**PDIA6 – Uncharacterized protein, Canis lupus [E2RB37]**

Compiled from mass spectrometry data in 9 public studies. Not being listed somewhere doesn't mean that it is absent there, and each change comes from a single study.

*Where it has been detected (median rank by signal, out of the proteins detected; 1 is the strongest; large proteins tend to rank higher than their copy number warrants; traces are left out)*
* endothelial colony-forming cells — no. 95 of 7200 (1 study)
* mammary tumor — no. 170 of 2000 (1 study)
* MDCK cells (Canis lupus familiaris with Influenza A virus) — no. 220 of 1300 (1 study)
* SI-6 cells (Canis lupus familiaris with Influenza A virus) — no. 260 of 1300 (1 study)
* bone — no. 74 of 110 (1 study)
* cerebrospinal fluid — no. 540 of 1000 (1 study)

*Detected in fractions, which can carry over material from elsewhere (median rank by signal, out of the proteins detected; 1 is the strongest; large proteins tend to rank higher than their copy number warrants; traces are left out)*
* ileum, mucus — no. 200 of 3100 (1 study)
* cecum, mucus — no. 210 of 2700 (1 study)
* distal colon, mucus — no. 250 of 3600 (1 study)
* proximal colon, mucus — no. 240 of 3200 (1 study)
* jejunum, mucus — no. 260 of 3500 (1 study)
* duodenum, mucus — no. 260 of 3300 (1 study)
* adipose-derived mesenchymal stem cells, culture medium — no. 200 of 770 (1 study)

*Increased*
* laser-capture microdissected stroma of canine simple mammary carcinoma tissue; cancer-associated stroma vs matched normal stroma: 1.6x (n=14)

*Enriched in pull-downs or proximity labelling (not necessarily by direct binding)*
* anti-GFP pull-downs from MDCK-C7 cells expressing tagged human claudins or GFP; claudin 1 pull-down vs GFP alone: 2.1x (n=4)
* anti-GFP pull-downs from MDCK-C7 cells expressing tagged human claudins or GFP; claudin 14 pull-down vs GFP alone: 2.4x (n=4)
* anti-GFP pull-downs from MDCK-C7 cells expressing tagged human claudins or GFP; claudin 18.1 pull-down vs GFP alone: 2.2x (n=4)
* anti-GFP pull-downs from MDCK-C7 cells expressing tagged human claudins or GFP; claudin 18.2 pull-down vs GFP alone: 2.9x (n=4); this study has 3 more such comparisons